# Mus musculus Acyl-coenzyme A thioesterase 13 (Acot13) [Q9CQR4] (entries 1 to 221 of 442)

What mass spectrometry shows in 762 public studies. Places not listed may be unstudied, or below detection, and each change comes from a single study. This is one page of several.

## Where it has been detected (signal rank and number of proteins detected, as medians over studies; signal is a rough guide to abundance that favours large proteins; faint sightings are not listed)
* left ventricle  rank 170 of 4600 (7 studies, 58 to 410)
* right ventricle  rank 190 of 4800 (4 studies, 170 to 400)
* heart infarct border zone  rank 160 of 2900 (1 study)
* left atrium  rank 220 of 5300 (2 studies, 120 to 330)
* right atrium  rank 250 of 5500 (2 studies, 150 to 340)
* heart  rank 190 of 3300 (40 studies, middle half 150 to 240)
* heart left ventricle  rank 180 of 2500 (8 studies, middle half 160 to 250)
* cardiomyocytes  rank 150 of 1600 (4 studies, 92 to 170)
* tendon  rank 230 of 3600 (1 study)
* kidney tubules  rank 340 of 6100 (2 studies, 300 to 370)
* adipose tissue  rank 380 of 6500 (1 study)
* brown adipose tissue  rank 310 of 3800 (12 studies, middle half 230 to 390)
* soleus muscle  rank 310 of 3500 (8 studies, middle half 270 to 430)
* kidney  rank 380 of 4600 (29 studies, middle half 290 to 560)
* hepatoma cells  rank 540 of 8600 (1 study)
* GT1-7 cells  rank 350 of 3700 (1 study)
* Y1 cells  rank 370 of 3400 (1 study)
* dentate gyrus granule cell layer  rank 430 of 3700 (1 study)
* gastrocnemius muscle  rank 400 of 3100 (6 studies, 250 to 630)
* stomach  rank 630 of 7700 (3 studies, 630 to 1500)
* hippocampal CA pyramidal cell layer  rank 460 of 3800 (1 study)
* spinal cord  rank 440 of 3300 (6 studies, 410 to 1500)
* small intestine epithelium  rank 510 of 4200 (2 studies, 420 to 590)
* tibialis anterior muscle  rank 380 of 1900 (4 studies, 290 to 700)
* cultured hippocampal neurons  rank 570 of 4400 (1 study)
* rectus femoris muscle  rank 460 of 2700 (1 study)
* primary hepatocytes  rank 620 of 4900 (2 studies, 440 to 810)
* marginal zone B cells  rank 640 of 4900 (1 study)
* skeletal muscle  rank 520 of 3200 (17 studies, middle half 420 to 640)
* splenic marginal zone B cells  rank 640 of 4900 (1 study)
* mIMCD3 cells  rank 700 of 5400 (1 study)
* hypothalamus  rank 600 of 3900 (9 studies, middle half 550 to 830)
* intestinal epithelial cells  rank 820 of 7300 (1 study)
* muscle  rank 570 of 3500 (3 studies, 400 to 580)
* cortex  rank 560 of 3400 (4 studies, 420 to 1100)
* midbrain  rank 700 of 5100 (1 study)
* reprogrammed hepatocytes  rank 600 of 3800 (1 study)
* triceps brachii muscle  rank 450 of 2000 (1 study)
* brain endothelial cells  rank 670 of 4300 (5 studies, 340 to 1000)
* gastric epithelial cells  rank 700 of 4400 (1 study)
* extensor digitorum longus muscle  rank 620 of 3400 (2 studies, 420 to 810)
* hippocampal neurons  rank 910 of 7300 (2 studies, 880 to 950)
* hepatocytes  rank 670 of 3900 (5 studies, 190 to 2000)
* peritoneal macrophages  rank 890 of 6800 (1 study)
* Purkinje cells  rank 560 of 2600 (1 study)
* BV-2 cells  rank 930 of 7100 (2 studies)
* C2C12 cells  rank 870 of 6100 (2 studies, 680 to 1000)
* pancreas  rank 970 of 7400 (2 studies, 900 to 1000)
* corpus callosum  rank 800 of 5100 (2 studies, 750 to 860)
* muscle-tendon junction  rank 660 of 3400 (1 study)
* hippocampus  rank 720 of 4100 (45 studies, middle half 400 to 1100)
* orthotopic ovarian tumor  rank 350 of 930 (1 study)
* quadriceps muscle  rank 640 of 3100 (3 studies, 190 to 650)
* liver  rank 790 of 4500 (94 studies, middle half 640 to 1300)
* hematopoietic progenitor cells  rank 960 of 6600 (1 study)
* cultured microglia  rank 1000 of 7000 (1 study)
* splenic red pulp macrophages  rank 960 of 6400 (1 study)
* motor cortex  rank 550 of 2100 (1 study)
* cancer-associated fibroblasts  rank 900 of 5500 (1 study)
* dentate gyrus  rank 760 of 3800 (2 studies, 490 to 1000)
* glomerulus  rank 820 of 4200 (5 studies, 110 to 1200)
* forebrain  rank 860 of 4700 (2 studies, 460 to 1300)
* sciatic nerve  rank 1000 of 6700 (4 studies, 980 to 1400)
* cerebellum  rank 760 of 3600 (11 studies, middle half 630 to 960)
* brainstem  rank 900 of 5000 (2 studies, 400 to 1400)
* pancreatic islets  rank 960 of 5500 (7 studies, 380 to 2700)
* skeletal muscle fibers  rank 530 of 1700 (2 studies, 220 to 830)
* alveolar macrophages  rank 820 of 4000 (1 study)
* circle of Willis  rank 820 of 4000 (1 study)
* thoracic aorta  rank 1200 of 7900 (1 study)
* brain  rank 930 of 5000 (43 studies, middle half 550 to 1300)
* primary neurons  rank 1300 of 9200 (1 study)
* striatum  rank 920 of 4700 (11 studies, middle half 710 to 1200)
* cardiac outflow tract  rank 1100 of 6200 (1 study)
* renal proximal tubule cells  rank 620 of 2000 (1 study)
* gonadal white adipocytes  rank 1200 of 7600 (1 study)
* aorta  rank 890 of 4000 (4 studies, 740 to 1500)
* iKras PDAC cells  rank 1000 of 5100 (1 study)
* thymus  rank 1300 of 7800 (3 studies, 1100 to 1900)
* Neuro-2a cells  rank 1200 of 6900 (3 studies, 1200 to 2800)
* submandibular gland  rank 880 of 3900 (1 study)
* kidney (Mus musculus with Mouse kidney parvovirus)  rank 660 of 2100 (1 study)
* pluripotent stem cells  rank 1200 of 7000 (1 study)
* macrophages  rank 1100 of 5500 (2 studies, 650 to 1500)
* medial prefrontal cortex  rank 720 of 2400 (1 study)
* microglia  rank 1100 of 5600 (10 studies, middle half 1000 to 1400)
* bone marrow-derived macrophages (Mus musculus with Mycobacterium avium)  rank 690 of 2100 (1 study)
* EpH4 cells  rank 630 of 1800 (1 study)
* cerebral cortex  rank 1100 of 5000 (13 studies, middle half 920 to 1600)
* pancreatic cancer cells  rank 1300 of 7100 (1 study)
* nucleus accumbens  rank 630 of 1700 (4 studies, 310 to 720)
* frontal cortex  rank 1000 of 4200 (3 studies, 970 to 2400)
* visceral adipose tissue  rank 1200 of 6300 (2 studies, 1000 to 1400)
* Hoxb8-derived macrophages  rank 1100 of 5100 (2 studies, 1100 to 1200)
* prefrontal cortex  rank 1200 of 5600 (4 studies, 610 to 1900)
* oocytes and preimplantation embryos  rank 840 of 2600 (1 study)
* prostate  rank 910 of 3100 (2 studies, 840 to 980)
* alveolar type 2 cells  rank 1000 of 3700 (1 study)
* kidney cortex  rank 690 of 1700 (2 studies, 390 to 990)
* tenocytes  rank 1300 of 6200 (1 study)
* C2C12 myotubes  rank 1200 of 5400 (2 studies, 1100 to 1400)
* subcutaneous adipose tissue  rank 1300 of 6200 (2 studies, 1200 to 1400)
* diaphragm  rank 1300 of 6100 (1 study)
* gonadal adipose tissue  rank 1400 of 6400 (1 study)
* paw skin  rank 1400 of 6900 (2 studies, 1300 to 1600)
* RAW264.7 cells  rank 1200 of 5100 (4 studies, 530 to 3200)
* thalamus  rank 1300 of 5200 (2 studies, 670 to 1900)
* oocytes  rank 910 of 2600 (6 studies, 290 to 2900)
* large intestine  rank 1500 of 7300 (1 study)
* CD4+ T cells  rank 1400 of 6600 (8 studies, middle half 1300 to 1800)
* sublingual gland  rank 1100 of 3900 (1 study)
* Pfa1 cells  rank 1200 of 4100 (1 study)
* subcutaneous white adipose tissue  rank 1400 of 6100 (3 studies, 1300 to 1500)
* cortical cultures  rank 1200 of 4200 (1 study)
* intestine  rank 1400 of 6000 (4 studies, 1200 to 2400)
* medial forebrain bundle  rank 710 of 1500 (1 study)
* liver-recruited macrophages  rank 1300 of 4600 (1 study)
* embryonic fibroblasts  rank 1500 of 6400 (19 studies, middle half 1400 to 2100)
* germinal vesicle oocytes  rank 1200 of 3800 (2 studies, 920 to 1400)
* natural killer cells  rank 1300 of 4600 (2 studies, 860 to 1700)
* bone marrow  rank 1700 of 7600 (2 studies, 1600 to 1700)
* leukemia stem cells  rank 1500 of 6100 (2 studies, 790 to 2200)
* kidney medullary cells  rank 1200 of 4200 (1 study)
* dorsal root ganglion  rank 1700 of 7900 (3 studies, 890 to 1900)
* ventral tegmental area  rank 1100 of 3200 (1 study)
* AML12 cells  rank 1500 of 5800 (2 studies, 1100 to 1800)
* proximal colon  rank 1500 of 5900 (1 study)
* pulmonary artery smooth muscle cells  rank 920 of 2200 (1 study)
* cortical cultures (Mus musculus with Human alphaherpesvirus 1)  rank 1300 of 4100 (1 study)
* colon epithelial cells  rank 1400 of 4700 (4 studies, 750 to 2100)
* metaphase II oocytes  rank 820 of 1600 (1 study)
* MIN6 cells  rank 1500 of 5600 (2 studies, 900 to 2200)
* small cell lung cancer cells  rank 1600 of 5700 (1 study)
* intestinal organoids  rank 1400 of 4600 (3 studies, 1100 to 2000)
* reticulocytes  rank 940 of 1900 (1 study)
* lymph node fibroblastic reticular cells  rank 1100 of 2800 (1 study)
* distal colon  rank 1700 of 6000 (1 study)
* bone marrow-derived dendritic cells (Mus musculus with Murine coronavirus)  rank 1100 of 2600 (1 study)
* colon epithelium (Mus musculus with Citrobacter rodentium)  rank 1700 of 6300 (1 study)
* lung  rank 1700 of 5700 (19 studies, middle half 1000 to 2100)
* neural retina  rank 1800 of 6200 (2 studies, 1600 to 1900)
* caudate putamen  rank 860 of 1500 (1 study)
* 1-cell embryo  rank 1100 of 2500 (1 study)
* cortical thymic epithelial cells  rank 1200 of 2900 (1 study)
* jejunum  rank 1700 of 5400 (3 studies, 1100 to 2000)
* forebrain excitatory neurons  rank 1600 of 4700 (1 study)
* ileum  rank 1800 of 6100 (1 study)
* naive CD8+ T cells  rank 1600 of 4700 (2 studies, 1100 to 2100)
* hippocampal graft (Homo sapiens with Mus musculus)  rank 2000 of 7600 (1 study)
* peritoneal exudate cells  rank 1600 of 4700 (1 study)
* immortalized macrophages  rank 1400 of 3400 (2 studies, 1100 to 1700)
* ventral mesencephalon  rank 910 of 1500 (1 study)
* ear dermis  rank 1100 of 2000 (1 study)
* mixed forebrain culture  rank 1400 of 3300 (1 study)
* bone marrow-derived macrophages  rank 1800 of 5600 (10 studies, middle half 1400 to 2300)
* olfactory bulb  rank 1600 of 4800 (2 studies, 530 to 2800)
* Paneth cells  rank 1600 of 4600 (1 study)
* hippocampal slice culture  rank 1000 of 1800 (1 study)
* retina  rank 1600 of 4400 (11 studies, middle half 1000 to 2300)
* Paneth cells (Mus musculus with Salmonella enterica)  rank 1600 of 4600 (1 study)
* Hepa 1-6 cells  rank 1900 of 6100 (2 studies, 1500 to 2200)
* sperm  rank 1600 of 4200 (3 studies, 580 to 2200)
* spermatogonia  rank 1900 of 5900 (2 studies, 1600 to 2100)
* skin  rank 1800 of 5400 (2 studies, 1600 to 2100)
* blood basophils  rank 1500 of 3700 (1 study)
* back skin  rank 1500 of 3600 (1 study)
* CGR8 cells  rank 1900 of 6000 (1 study)
* neuroblastoma tumor  rank 2300 of 8200 (2 studies, 1700 to 2900)
* IMG microglial cells  rank 2200 of 7700 (2 studies, 2100 to 2400)
* suprachiasmatic nucleus  rank 1000 of 1500 (1 study)
* 2-cell embryo  rank 1200 of 2200 (1 study)
* RIL-175 cells  rank 1100 of 1900 (1 study)
* 8-cell embryo  rank 1600 of 3900 (2 studies, 960 to 2300)
* CD8+ T cells  rank 2100 of 6700 (12 studies, middle half 1700 to 2800)
* type II pneumocytes  rank 1000 of 1600 (1 study)
* glomeruli  rank 2600 of 9700 (1 study)
* 3T3-L1 adipocytes  rank 1400 of 3000 (1 study)
* nucleus pulposus  rank 1700 of 4300 (1 study)
* spinal cord macrophages  rank 2400 of 8400 (1 study)
* NIH-3T3 cells  rank 1900 of 5300 (6 studies, 1800 to 3100)
* J774A.1 cells  rank 2000 of 5900 (1 study)
* γδT17 cells  rank 2100 of 6100 (1 study)
* colon  rank 1700 of 4400 (8 studies, middle half 1200 to 2000)
* epididymal white adipose tissue  rank 2000 of 5500 (4 studies, 920 to 2600)
* KP-1 cells  rank 1600 of 3600 (1 study)
* B cells  rank 2100 of 6000 (3 studies, 2000 to 4400)
* MEF cells  rank 1900 of 5100 (1 study)
* T cells  rank 2000 of 5100 (4 studies, 1000 to 3100)
* small intestine  rank 2100 of 6000 (2 studies, 1400 to 2800)
* back skin dermis  rank 1200 of 1900 (1 study)
* primary myoblasts  rank 2000 of 5000 (2 studies, 1600 to 2300)
* neural stem cells  rank 2200 of 6500 (2 studies, 1500 to 3000)
* RAW264.7 cells (Mus musculus with Streptococcus suis)  rank 1500 of 2800 (1 study)
* astrocytes  rank 2300 of 6800 (2 studies, 400 to 4200)
* cortical neurons  rank 2100 of 5800 (6 studies, 1600 to 3400)
* full-grown oocytes  rank 1600 of 3400 (1 study)
* muscle stem cells  rank 2200 of 5900 (2 studies, 1100 to 3200)
* peritoneal mast cells  rank 1900 of 4700 (1 study)
* cecum  rank 1800 of 4200 (1 study)
* activated B cells  rank 2500 of 7800 (2 studies, 2100 to 3000)
* testis  rank 2100 of 5500 (8 studies, middle half 1900 to 2600)
* spleen  rank 2500 of 7500 (9 studies, middle half 2000 to 3400)
* bone marrow-derived dendritic cells  rank 1500 of 2900 (2 studies, 1100 to 2000)
* cortico-hippocampal neurons  rank 1800 of 3800 (1 study)
* 4-cell embryo  rank 1800 of 3600 (2 studies, 1100 to 2400)
* mast cells  rank 2400 of 6600 (1 study)
* ovary  rank 2500 of 6900 (2 studies, 2400 to 2500)
* B16-F10 cells  rank 2600 of 7400 (1 study)
* cortical astrocytes  rank 2400 of 6500 (1 study)
* immortalized bone marrow-derived macrophages  rank 1900 of 3900 (4 studies, 980 to 2600)
* naive CD4+ T cells  rank 1700 of 3100 (1 study)
* MutuDC cells  rank 2500 of 6400 (1 study)
* LM3 cells  rank 2400 of 5800 (1 study)
* morula  rank 2100 of 4300 (2 studies, 1500 to 2700)
* embryo  rank 2300 of 5400 (2 studies, 1400 to 3200)
* pericytes  rank 2300 of 5000 (1 study)
* preosteoclasts  rank 2400 of 5600 (1 study)
* late 2-cell embryo  rank 2300 of 5200 (2 studies, 2100 to 2500)
* blastocyst  rank 2100 of 4300 (4 studies, 810 to 3600)
* granulosa cells  rank 1800 of 3200 (1 study)
* osteoclasts  rank 1900 of 3400 (1 study)